# Galectin (lgals3) in Danio rerio

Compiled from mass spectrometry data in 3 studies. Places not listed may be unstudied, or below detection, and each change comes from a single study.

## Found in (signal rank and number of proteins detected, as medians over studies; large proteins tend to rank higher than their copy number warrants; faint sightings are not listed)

heart — no. 650 of 1200 (1 study)
endothelial cells — no. 1000 of 2000 (1 study)
larval trunk — no. 2300 of 5700 (1 study)